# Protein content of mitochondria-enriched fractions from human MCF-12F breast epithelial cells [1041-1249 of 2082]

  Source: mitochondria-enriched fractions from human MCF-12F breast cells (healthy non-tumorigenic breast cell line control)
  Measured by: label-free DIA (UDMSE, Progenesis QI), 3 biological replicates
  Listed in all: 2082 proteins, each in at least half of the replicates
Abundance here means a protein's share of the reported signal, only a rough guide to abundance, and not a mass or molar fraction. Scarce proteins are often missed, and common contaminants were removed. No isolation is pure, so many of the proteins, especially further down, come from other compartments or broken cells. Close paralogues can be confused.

| Gene | Protein id | Name | Amount (ppm) | Found in | Known location |
| --- | --- | --- | --- | --- | --- |
| RBMXL2 | O75526 | RNA-binding motif protein, X-linked-like-2 | 74 | 3/3 | nucleus |
| HELZ2 | Q9BYK8 | 3'-5' exoribonuclease HELZ2 | 74 | 3/3 | cytoplasm |
| ABCC3 | O15438 | ATP-binding cassette sub-family C member 3 | 74 | 2/3 | basolateral cell membrane and basal cell membrane |
| ZNF845 | Q96IR2 | Zinc finger protein 845 | 74 | 3/3 | nucleus |
| APC | P25054 | Adenomatous polyposis coli protein | 74 | 3/3 | cell junction and adherens junction |
| ADAMTS20 | P59510 | A disintegrin and metalloproteinase with thrombospondin motifs 20 | 74 | 3/3 | secreted and extracellular space |
| MRPL4 | Q9BYD3 | Large ribosomal subunit protein uL4m | 73 | 3/3 | mitochondrion |
| ZFYVE16 | Q7Z3T8 | Zinc finger FYVE domain-containing protein 16 | 73 | 3/3 | cytoplasm and early endosome membrane |
| SRGAP3 | O43295 | SLIT-ROBO Rho GTPase-activating protein 3 | 73 | 3/3 |  |
| ATP13A1 | Q9HD20 | Endoplasmic reticulum transmembrane helix translocase | 73 | 3/3 | endoplasmic reticulum |
| FKBP10 | Q96AY3 | Peptidyl-prolyl cis-trans isomerase FKBP10 | 73 | 3/3 | endoplasmic reticulum |
| CTNNB1 | P35222 | Catenin beta-1 | 73 | 3/3 | cytoplasm and nucleus |
| DNAJC11 | Q9NVH1 | DnaJ homolog subfamily C member 11 | 72 | 3/3 | mitochondrion |
| MROH1 | Q8NDA8 | Maestro heat-like repeat-containing protein family member 1 | 72 | 3/3 | lysosome |
| DNM1 | Q05193 | Dynamin-1 | 72 | 3/3 | cell membrane and membrane |
| EVA1C | P58658 | Protein eva-1 homolog C | 72 | 3/3 | membrane |
| PTPRQ | Q9UMZ3 | Phosphatidylinositol phosphatase PTPRQ | 72 | 3/3 | cell projection and stereocilium |
| CHGB | P05060 | Secretogranin-1 | 72 | 2/3 | secreted |
| CCAR1 | Q8IX12 | Cell division cycle and apoptosis regulator protein 1 | 72 | 3/3 | cytoplasm and perinuclear region |
| TMPRSS7 | Q7RTY8 | Transmembrane protease serine 7 | 72 | 3/3 | cell membrane |
| CCDC141 | Q6ZP82 | Coiled-coil domain-containing protein 141 | 71 | 3/3 | cytoplasm and cytoskeleton |
| MCCC1 | Q96RQ3 | Methylcrotonoyl-CoA carboxylase subunit alpha, mitochondrial | 71 | 3/3 | mitochondrion |
| SMCHD1 | A6NHR9 | Structural maintenance of chromosomes flexible hinge domain-containing protein 1 | 71 | 3/3 | chromosome |
| MTOR | P42345 | Serine/threonine-protein kinase mTOR | 71 | 3/3 | lysosome and endoplasmic reticulum |
| TIMM44 | O43615 | Mitochondrial import inner membrane translocase subunit TIM44 | 71 | 3/3 | mitochondrion |
| SETD3 | Q86TU7 | Actin-histidine N-methyltransferase | 71 | 3/3 | cytoplasm and nucleus |
| PPP4R1 | Q8TF05 | Serine/threonine-protein phosphatase 4 regulatory subunit 1 | 70 | 3/3 |  |
| UPF1 | Q92900 | Regulator of nonsense transcripts 1 | 70 | 3/3 | cytoplasm and p-body |
| USP25 | Q9UHP3 | Ubiquitin carboxyl-terminal hydrolase 25 | 70 | 3/3 | cytoplasm and nucleus |
| DNAJC10 | Q8IXB1 | DnaJ homolog subfamily C member 10 | 70 | 3/3 | endoplasmic reticulum |
| KLC4 | Q9NSK0 | Kinesin light chain 4 | 70 | 3/3 | cytoplasm and cytoskeleton |
| EFCAB2 | Q5VUJ9 | Dynein regulatory complex protein 8 | 70 | 3/3 | cytoplasm and cytoskeleton |
| TUBGCP6 | Q96RT7 | Gamma-tubulin complex component 6 | 70 | 3/3 | cytoplasm and cytoskeleton |
| ANK2 | Q01484 | Ankyrin-2 | 70 | 3/3 | cytoplasm and cytoskeleton |
| MYO18B | Q8IUG5 | Unconventional myosin-XVIIIb | 70 | 3/3 | cytoplasm and nucleus |
| ZFYVE9 | O95405 | Zinc finger FYVE domain-containing protein 9 | 70 | 3/3 | cytoplasm and early endosome membrane |
| ALDH4A1 | P30038 | Delta-1-pyrroline-5-carboxylate dehydrogenase, mitochondrial | 70 | 3/3 | mitochondrion |
| BCS1L | Q9Y276 | Mitochondrial chaperone BCS1 | 70 | 3/3 | mitochondrion |
| EML5 | Q05BV3 | Echinoderm microtubule-associated protein-like 5 | 70 | 3/3 | cytoplasm and cytoskeleton |
| MGA | Q8IWI9 | MAX gene-associated protein | 70 | 3/3 | nucleus |
| RPL4 | P36578 | Large ribosomal subunit protein uL4 | 70 | 3/3 | cytoplasm |
| TIGD1 | Q96MW7 | Tigger transposable element-derived protein 1 | 70 | 3/3 | nucleus |
| PTPN1 | P18031 | Tyrosine-protein phosphatase non-receptor type 1 | 70 | 3/3 | endoplasmic reticulum |
| ADD1 | P35611 | Alpha-adducin | 69 | 3/3 | cytoplasm and cytoskeleton |
| TSFM | P43897 | Elongation factor Ts, mitochondrial | 69 | 3/3 | mitochondrion |
| PTGES2 | Q9H7Z7 | Prostaglandin E synthase 2 | 69 | 3/3 | Golgi and cytoplasm |
| MYO1E | Q12965 | Unconventional myosin-Ie | 69 | 3/3 | cytoplasm and cytoskeleton |
| NUP98 | P52948 | Nuclear pore complex protein Nup98-Nup96 | 69 | 3/3 | nucleus and nuclear pore complex |
| STPG2 | Q8N412 | Sperm-tail PG-rich repeat-containing protein 2 | 69 | 3/3 |  |
| SNTG2 | Q9NY99 | Gamma-2-syntrophin | 69 | 3/3 | cell membrane and sarcolemma |
| NDUFB11 | Q9NX14 | NADH dehydrogenase [ubiquinone] 1 beta subcomplex subunit 11, mitochondrial | 68 | 3/3 | mitochondrion |
| NGRN | Q9NPE2 | Neugrin | 68 | 3/3 | nucleus and secreted |
| TXNDC5 | Q8NBS9 | Thioredoxin domain-containing protein 5 | 68 | 3/3 | endoplasmic reticulum |
| CAVIN2 | O95810 | Caveolae-associated protein 2 | 68 | 3/3 | cytoplasm and cytosol |
| ERMP1 | Q7Z2K6 | Endoplasmic reticulum metallopeptidase 1 | 68 | 3/3 | endoplasmic reticulum |
| ZNF618 | Q5T7W0 | Zinc finger protein 618 | 68 | 3/3 | nucleus and chromosome |
| PAK5 | Q9P286 | Serine/threonine-protein kinase PAK 5 | 68 | 3/3 | mitochondrion and cytoplasm |
| KIF27 | Q86VH2 | Kinesin-like protein KIF27 | 67 | 3/3 | cytoplasm and cytoskeleton |
| COL7A1 | Q02388 | Collagen alpha-1(VII) chain | 67 | 3/3 | secreted and extracellular space |
| OLA1 | Q9NTK5 | Obg-like ATPase 1 | 67 | 3/3 | cytoplasm and nucleus |
| TUBG1/TUBG2 | P23258 | Tubulin gamma-1 chain | 67 | 3/3 | cytoplasm and cytoskeleton |
| ATAD3A | Q9NVI7 | ATPase family AAA domain-containing protein 3A | 67 | 3/3 | mitochondrion |
| HS6ST3 | Q8IZP7 | Heparan-sulfate 6-O-sulfotransferase 3 | 67 | 3/3 | membrane |
| NUP205 | Q92621 | Nuclear pore complex protein Nup205 | 67 | 3/3 | nucleus and nuclear pore complex |
| TIMM17B | O60830 | Mitochondrial import inner membrane translocase subunit Tim17-B | 67 | 3/3 | mitochondrion |
| SYNGAP1 | Q96PV0 | Ras/Rap GTPase-activating protein SynGAP | 66 | 3/3 |  |
| USP36 | Q9P275 | Ubiquitin carboxyl-terminal hydrolase 36 | 66 | 2/3 | nucleus and nucleolus |
| ZNF790 | Q6PG37 | Zinc finger protein 790 | 66 | 3/3 | nucleus |
| NOTCH3 | Q9UM47 | Neurogenic locus notch homolog protein 3 | 66 | 3/3 | cell membrane and nucleus |
| TNKS1BP1 | Q9C0C2 | 182 kDa tankyrase-1-binding protein | 65 | 3/3 | nucleus and cytoplasm |
| MYPN | Q86TC9 | Myopalladin | 65 | 3/3 | cytoplasm and nucleus |
| RTN3 | O95197 | Reticulon-3 | 65 | 3/3 | endoplasmic reticulum and Golgi |
| TNFRSF10B | O14763 | Tumor necrosis factor receptor superfamily member 10B | 65 | 3/3 | membrane |
| RAB13 | P51153 | Ras-related protein Rab-13 | 64 | 3/3 | cell membrane and cytoplasmic vesicle membrane |
| KLHL35 | Q6PF15 | Kelch-like protein 35 | 64 | 3/3 |  |
| GNS | P15586 | N-acetylglucosamine-6-sulfatase | 64 | 3/3 | lysosome |
| KDM5C | P41229 | Lysine-specific demethylase 5C | 64 | 3/3 | nucleus |
| FSCN1 | Q16658 | Fascin | 64 | 3/3 | cytoplasm and cytosol |
| TRIP11 | Q15643 | Thyroid receptor-interacting protein 11 | 64 | 3/3 | Golgi and cytoplasm |
| MAP3K4 | Q9Y6R4 | Mitogen-activated protein kinase kinase kinase 4 | 64 | 3/3 | cytoplasm and perinuclear region |
| SAMD9 | Q5K651 | Sterile alpha motif domain-containing protein 9 | 63 | 3/3 | cytoplasm |
| ILF3 | Q12906 | Interleukin enhancer-binding factor 3 | 63 | 3/3 | nucleus and nucleolus |
| MFN1 | Q8IWA4 | Mitofusin-1 | 63 | 3/3 | mitochondrion and cytoplasm |
| CAND1 | Q86VP6 | Cullin-associated NEDD8-dissociated protein 1 | 63 | 3/3 | cytoplasm and nucleus |
| SRP14 | P37108 | Signal recognition particle 14 kDa protein | 63 | 3/3 | cytoplasm |
| EVPL | Q92817 | Envoplakin | 63 | 3/3 | cell junction and desmosome |
| LAMB3 | Q13751 | Laminin subunit beta-3 | 63 | 3/3 | secreted and extracellular space |
| CARS1 | P49589 | Cysteine--tRNA ligase, cytoplasmic | 62 | 3/3 | cytoplasm |
| PRDM16 | Q9HAZ2 | Histone-lysine N-methyltransferase PRDM16 | 62 | 3/3 | nucleus and cytoplasm |
| ANKRD36B | Q8N2N9 | Ankyrin repeat domain-containing protein 36B | 62 | 3/3 |  |
| CEMIP2 | Q9UHN6 | Cell surface hyaluronidase CEMIP2 | 62 | 3/3 | cell membrane |
| THOC3 | Q96J01 | THO complex subunit 3 | 62 | 3/3 | nucleus |
| KIF1C | O43896 | Kinesin-like protein KIF1C | 62 | 3/3 | cytoplasm and cytoskeleton |
| SYTL2 | Q9HCH5 | Synaptotagmin-like protein 2 | 62 | 3/3 | cytoplasm and cell membrane |
| TNRC18 | O15417 | Trinucleotide repeat-containing gene 18 protein | 61 | 3/3 |  |
| CDCP1 | Q9H5V8 | CUB domain-containing protein 1 | 61 | 3/3 | cell membrane and secreted |
| EFHB | Q8N7U6 | EF-hand domain-containing family member B | 61 | 3/3 | cytoplasm and cytoskeleton |
| WDPCP | O95876 | WD repeat-containing and planar cell polarity effector protein fritz homolog | 61 | 3/3 | cell membrane and cytoplasm |
| ABCA3 | Q99758 | Phospholipid-transporting ATPase ABCA3 | 61 | 3/3 | endosome and multivesicular body membrane |
| TRIM46 | Q7Z4K8 | Tripartite motif-containing protein 46 | 61 | 3/3 | cell projection and axon |
| LRRC36 | Q1X8D7 | Leucine-rich repeat-containing protein 36 | 61 | 3/3 |  |
| HMGN1 | P05114 | Non-histone chromosomal protein HMG-14 | 61 | 2/3 | nucleus and cytoplasm |
| TMPO | P42166 | Lamina-associated polypeptide 2, isoform alpha | 61 | 3/3 | nucleus and chromosome |
| KDM2B | Q8NHM5 | Lysine-specific demethylase 2B | 60 | 3/3 | nucleus and nucleolus |
| CTNND1 | O60716 | Catenin delta-1 | 60 | 3/3 | cell junction and adherens junction |
| SPTBN5 | Q9NRC6 | Spectrin beta chain, non-erythrocytic 5 | 60 | 3/3 | cytoplasm and cytoskeleton |
| GOLGA3 | Q08378 | Golgin subfamily A member 3 | 60 | 3/3 | cytoplasm and Golgi |
| RASAL2 | Q9UJF2 | Ras GTPase-activating protein nGAP | 60 | 3/3 |  |
| TIMM50 | Q3ZCQ8 | Mitochondrial import inner membrane translocase subunit TIM50 | 60 | 3/3 | mitochondrion and nucleus |
| CHST4 | Q8NCG5 | Carbohydrate sulfotransferase 4 | 60 | 3/3 | Golgi |
| PPOX | P50336 | Protoporphyrinogen oxidase | 60 | 3/3 | mitochondrion |
| PIWIL1 | Q96J94 | Piwi-like protein 1 | 60 | 3/3 | cytoplasm |
| TBC1D1 | Q86TI0 | TBC1 domain family member 1 | 60 | 3/3 | nucleus |
| REXO1 | Q8N1G1 | RNA exonuclease 1 homolog | 60 | 3/3 | nucleus |
| YBX3 | P16989 | Y-box-binding protein 3 | 60 | 3/3 | cytoplasm and nucleus |
| ESAM | Q96AP7 | Endothelial cell-selective adhesion molecule | 59 | 3/3 | cell junction and adherens junction |
| MYO18A | Q92614 | Unconventional myosin-XVIIIa | 59 | 3/3 | Golgi and cytoplasm |
| DCBLD2 | Q96PD2 | Discoidin, CUB and LCCL domain-containing protein 2 | 59 | 3/3 | membrane |
| NDUFS5 | O43920 | NADH dehydrogenase [ubiquinone] iron-sulfur protein 5 | 59 | 3/3 | mitochondrion |
| GOLIM4 | O00461 | Golgi integral membrane protein 4 | 59 | 3/3 | Golgi and endosome membrane |
| PMPCB | O75439 | Mitochondrial-processing peptidase subunit beta | 58 | 3/3 | mitochondrion |
| PSMC4 | P43686 | 26S proteasome regulatory subunit 6B | 58 | 3/3 | cytoplasm and nucleus |
| IARS1 | P41252 | Isoleucine--tRNA ligase, cytoplasmic | 58 | 3/3 | cytoplasm and cytosol |
| RPL22 | P35268 | Large ribosomal subunit protein eL22 | 58 | 2/3 | cytoplasm |
| PGRMC1 | O00264 | Membrane-associated progesterone receptor component 1 | 58 | 3/3 | microsome membrane and smooth endoplasmic reticulum membrane |
| STAU2 | Q9NUL3 | Double-stranded RNA-binding protein Staufen homolog 2 | 58 | 3/3 | cytoplasm and nucleus |
| OTOGL | Q3ZCN5 | Otogelin-like protein | 58 | 3/3 | secreted |
| SCAF11 | Q99590 | Protein SCAF11 | 58 | 3/3 | nucleus |
| ANXA1 | P04083 | Annexin A1 | 58 | 3/3 | nucleus and cytoplasm |
| CIT | O14578 | Citron Rho-interacting kinase | 58 | 3/3 | cytoplasm |
| TENM3 | Q9P273 | Teneurin-3 | 58 | 3/3 | cell membrane and cell projection |
| KRAS | P01116 | GTPase KRas | 57 | 3/3 | cell membrane and endomembrane system |
| SMARCC2 | Q8TAQ2 | SWI/SNF complex subunit SMARCC2 | 57 | 3/3 | nucleus |
| RBAK | Q9NYW8 | RB-associated KRAB zinc finger protein | 57 | 3/3 | nucleus |
| STAG1 | Q8WVM7 | Cohesin subunit SA-1 | 57 | 3/3 | nucleus and chromosome |
| BCLAF1 | Q9NYF8 | Bcl-2-associated transcription factor 1 | 57 | 3/3 | cytoplasm and nucleus |
| HNRNPD | Q14103 | Heterogeneous nuclear ribonucleoprotein D0 | 57 | 3/3 | nucleus and cytoplasm |
| RAB1C | Q92928 | Putative Ras-related protein Rab-1C | 57 | 3/3 | membrane and cytoplasm |
| SH3KBP1 | Q96B97 | SH3 domain-containing kinase-binding protein 1 | 56 | 3/3 | cytoplasm and cytoskeleton |
| ABCC12 | Q96J65 | ATP-binding cassette sub-family C member 12 | 56 | 3/3 | endoplasmic reticulum |
| NUMA1 | Q14980 | Nuclear mitotic apparatus protein 1 | 56 | 3/3 | nucleus and nucleoplasm |
| PKD1L2 | Q7Z442 | Polycystin-1-like protein 2 | 56 | 2/3 | membrane |
| IRF6 | O14896 | Interferon regulatory factor 6 | 56 | 2/3 | nucleus and cytoplasm |
| UNC5C | O95185 | Netrin receptor UNC5C | 55 | 3/3 | cell membrane and cell surface |
| ATP2B1 | P20020 | Plasma membrane calcium-transporting ATPase 1 | 55 | 3/3 | cell membrane and basolateral cell membrane |
| VWA8 | A3KMH1 | von Willebrand factor A domain-containing protein 8 | 55 | 3/3 | mitochondrion and peroxisome |
| PCDH15 | Q96QU1 | Protocadherin-15 | 55 | 3/3 | cell membrane and secreted |
| GSAP | A4D1B5 | Gamma-secretase-activating protein | 55 | 3/3 | Golgi |
| YWHAB | P31946 | 14-3-3 protein beta/alpha | 55 | 3/3 | cytoplasm and melanosome |
| ATP1A2 | P50993 | Sodium/potassium-transporting ATPase subunit alpha-2 | 55 | 3/3 | membrane and cell membrane |
| NDUFS7 | O75251 | NADH dehydrogenase [ubiquinone] iron-sulfur protein 7, mitochondrial | 54 | 3/3 | mitochondrion |
| RIMBP3C/RIMBP3B/RIMBP3 | A6NJZ7 | RIMS-binding protein 3C | 54 | 3/3 | cytoplasm and cytoskeleton |
| ANO5 | Q75V66 | Anoctamin-5 | 54 | 3/3 | endoplasmic reticulum and cell membrane |
| ERICH3 | Q5RHP9 | Glutamate-rich protein 3 | 54 | 3/3 | cell projection and cilium |
| CLASP1 | Q7Z460 | CLIP-associating protein 1 | 54 | 3/3 | cytoplasm and cytoskeleton |
| ACSF3 | Q4G176 | Malonate--CoA ligase ACSF3, mitochondrial | 54 | 3/3 | mitochondrion |
| GNPTAB | Q3T906 | N-acetylglucosamine-1-phosphotransferase subunits alpha/beta | 54 | 3/3 | Golgi |
| PFKFB3 | Q16875 | 6-phosphofructo-2-kinase/fructose-2,6-bisphosphatase 3 | 54 | 3/3 |  |
| PDS5A | Q29RF7 | Sister chromatid cohesion protein PDS5 homolog A | 53 | 3/3 | nucleus |
| YEATS2 | Q9ULM3 | YEATS domain-containing protein 2 | 53 | 3/3 | nucleus |
| ANKRD13B | Q86YJ7 | Ankyrin repeat domain-containing protein 13B | 53 | 3/3 | cell membrane and late endosome |
| LRP2 | P98164 | Low-density lipoprotein receptor-related protein 2 | 53 | 3/3 | apical cell membrane and endosome lumen |
| ABCC8 | Q09428 | ATP-binding cassette sub-family C member 8 | 53 | 3/3 | cell membrane |
| PPFIBP2 | Q8ND30 | Liprin-beta-2 | 53 | 3/3 |  |
| SUCLG1 | P53597 | Succinate--CoA ligase [ADP/GDP-forming] subunit alpha, mitochondrial | 53 | 3/3 | mitochondrion |
| SEC24C | P53992 | Protein transport protein Sec24C | 52 | 3/3 | cytoplasmic vesicle and copii-coated vesicle membrane |
| EVC2 | Q86UK5 | Limbin | 52 | 2/3 | cell membrane and cytoplasm |
| SAMM50 | Q9Y512 | Sorting and assembly machinery component 50 homolog | 52 | 3/3 | mitochondrion and cytoplasm |
| CFAP65 | Q6ZU64 | Cilia- and flagella-associated protein 65 | 52 | 3/3 | cell projection and cilium |
| AASDH | Q4L235 | Beta-alanine-activating enzyme | 52 | 3/3 |  |
| ERC1 | Q8IUD2 | ELKS/Rab6-interacting/CAST family member 1 | 52 | 3/3 | cytoplasm and cytoskeleton |
| CEP128 | Q6ZU80 | Centrosomal protein of 128 kDa | 52 | 3/3 | cytoplasm and cytoskeleton |
| GHR | P10912 | Growth hormone receptor | 51 | 3/3 | cell membrane and secreted |
| GLTPD2 | A6NH11 | Glycolipid transfer protein domain-containing protein 2 | 51 | 3/3 |  |
| CLIP1 | P30622 | CAP-Gly domain-containing linker protein 1 | 51 | 3/3 | cytoplasm and cytoskeleton |
| TTC3 | P53804 | E3 ubiquitin-protein ligase TTC3 | 51 | 3/3 | nucleus and cytoplasm |
| PRPF40A | O75400 | Pre-mRNA-processing factor 40 homolog A | 50 | 3/3 | nucleus |
| FAT1 | Q14517 | Protocadherin Fat 1 | 50 | 3/3 | cell membrane and nucleus |
| CD109 | Q6YHK3 | CD109 antigen | 50 | 3/3 | cell membrane |
| SPATA13 | Q96N96 | Spermatogenesis-associated protein 13 | 50 | 3/3 | cytoplasm and cell projection |
| SPANXB1/SPANXA1 | Q9NS25 | Sperm protein associated with the nucleus on the X chromosome B1 | 50 | 3/3 | cytoplasm and nucleus |
| GRK3 | P35626 | G protein-coupled receptor kinase 3 | 50 | 3/3 | postsynapse and presynapse |
| H2BC19P/H2BC20P | Q6DRA6 | Putative histone H2B type 2-D | 50 | 3/3 | nucleus and chromosome |
| COX7A2 | P14406 | Cytochrome c oxidase subunit 7A2, mitochondrial | 50 | 3/3 | mitochondrion |
| DDX60 | Q8IY21 | Probable ATP-dependent RNA helicase DDX60 | 50 | 3/3 | cytoplasm |
| MCM8 | Q9UJA3 | DNA helicase MCM8 | 50 | 3/3 | nucleus and chromosome |
| ADAMTS9 | Q9P2N4 | A disintegrin and metalloproteinase with thrombospondin motifs 9 | 49 | 3/3 | secreted and extracellular space |
| MYH11 | P35749 | Myosin-11 | 49 | 3/3 | melanosome |
| SSR1 | P43307 | Translocon-associated protein subunit alpha | 49 | 3/3 | endoplasmic reticulum |
| SKIDA1 | Q1XH10 | SKI/DACH domain-containing protein 1 | 49 | 3/3 |  |
| LIPT2 | A6NK58 | Octanoyl-[acyl-carrier-protein]:protein N-octanoyltransferase LIPT2, mitochondrial | 49 | 3/3 | mitochondrion |
| FAM83C | Q9BQN1 | Protein FAM83C | 49 | 3/3 | cytoplasm |
| UHRF1 | Q96T88 | E3 ubiquitin-protein ligase UHRF1 | 49 | 3/3 | nucleus |
| YME1L1 | Q96TA2 | ATP-dependent zinc metalloprotease YME1L1 | 49 | 3/3 | mitochondrion |
| DNAJC13 | O75165 | DnaJ homolog subfamily C member 13 | 49 | 3/3 | early endosome and early endosome membrane |
| BRD1 | O95696 | Bromodomain-containing protein 1 | 49 | 3/3 | nucleus and chromosome |
| LAMB1 | P07942 | Laminin subunit beta-1 | 49 | 3/3 | secreted and extracellular space |
| FMR1 | Q06787 | Fragile X messenger ribonucleoprotein 1 | 49 | 3/3 | cytoplasm and cytoplasmic ribonucleoprotein granule |
| EIF3A | Q14152 | Eukaryotic translation initiation factor 3 subunit A | 48 | 3/3 | cytoplasm |
| HP1BP3 | Q5SSJ5 | Heterochromatin protein 1-binding protein 3 | 48 | 3/3 | nucleus and chromosome |
| MCAM | P43121 | Cell surface glycoprotein MUC18 | 48 | 3/3 | membrane |
| OXCT1 | P55809 | Succinyl-CoA:3-ketoacid coenzyme A transferase 1, mitochondrial | 48 | 3/3 | mitochondrion |
| DLG2 | Q15700 | Disks large homolog 2 | 48 | 3/3 | cell membrane and postsynaptic density |
| BZW2 | Q9Y6E2 | eIF5-mimic protein 1 | 48 | 3/3 | cytoplasm |
| SLC39A7 | Q92504 | Zinc transporter SLC39A7 | 48 | 3/3 | endoplasmic reticulum and Golgi |
| GPRASP1 | Q5JY77 | G-protein coupled receptor-associated sorting protein 1 | 48 | 3/3 | cytoplasm |
| WWC1 | Q8IX03 | Protein KIBRA | 48 | 3/3 | cytoplasm and perinuclear region |
| GLS | O94925 | Glutaminase kidney isoform, mitochondrial | 48 | 3/3 | mitochondrion and cytoplasm |
| NUMB | P49757 | Protein numb homolog | 48 | 3/3 | cell membrane and endosome membrane |